# At4g34480 (Glucan endo-1,3-beta-glucosidase 7) in Arabidopsis thaliana

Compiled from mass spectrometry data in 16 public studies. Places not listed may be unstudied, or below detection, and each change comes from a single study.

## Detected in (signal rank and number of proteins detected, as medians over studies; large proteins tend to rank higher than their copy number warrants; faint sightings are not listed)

seed; rank 1500 of 7800 (1 study)
leaf; rank 1500 of 3700 (3 studies, 1200 to 2600)
dry seed; rank 1500 of 2800 (1 study)
whole plant; rank 2800 of 7300 (2 studies, 2700 to 2800)
leaf epidermis (Arabidopsis thaliana with Fusarium graminearum); rank 2200 of 3600 (1 study)
leaf epidermis; rank 2400 of 3700 (1 study)
seedling; rank 3700 of 6400 (2 studies, 3100 to 4300)

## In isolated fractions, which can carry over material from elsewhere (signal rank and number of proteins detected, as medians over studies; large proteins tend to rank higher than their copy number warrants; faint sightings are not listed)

leaf, apoplastic fluid; rank 100 of 1300 (1 study)
leaf apoplast, apoplastic fluid (Arabidopsis thaliana with Albugo laibachii); rank 240 of 2000 (1 study)
leaf apoplast, apoplastic fluid (Arabidopsis thaliana with Albugo candida); rank 260 of 2000 (1 study)
leaf apoplast, apoplastic fluid; rank 240 of 1800 (1 study)
seed, monosomes; rank 1200 of 5900 (1 study)
seed, polysomes; rank 1600 of 6400 (1 study)

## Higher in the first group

leaves of 28-day-old Arabidopsis thaliana plants; pNHP1 line vs wild type: 2.2-fold (n=3)
leaves of 28-day-old Arabidopsis thaliana plants; pNHP2 line vs wild type: 2.5-fold (n=3)
seeds of Arabidopsis thaliana accession Cvi-0 vs seeds of Arabidopsis thaliana accession Col-0; Cvi-0 vs Col-0, imbibed seeds, monosomal fraction: 3.9-fold (n=3)
seeds of Arabidopsis thaliana accession Cvi-0 vs seeds of Arabidopsis thaliana accession Col-0; Cvi-0 vs Col-0, imbibed seeds, polysomal fraction: 3-fold (n=3)
12-day-old Arabidopsis thaliana seedlings; snap33-1 mutant vs wild type: 4-fold (n=3)
Arabidopsis thaliana Col-0 plants; nitrogen starvation vs control with nitrogen: 2.1-fold (n=4)
Arabidopsis thaliana plants; nitrogen starvation vs control with nitrogen, in atg5 knockout: 5.6-fold (n=4)
Arabidopsis thaliana plants; nitrogen starvation vs control with nitrogen, in atg7 knockout: 7.8-fold (n=4)
Arabidopsis thaliana plants; nitrogen starvation vs control with nitrogen, in atg8 nine-gene mutant: 5.4-fold (n=4)

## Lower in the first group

seeds of Arabidopsis thaliana accession Col-0; imbibed (48 h) vs after-ripened seeds, monosomal fraction: 4.5-fold (n=3)
seeds of Arabidopsis thaliana accession Cvi-0; imbibed (48 h) vs after-ripened seeds, monosomal fraction: 1.8-fold (n=3)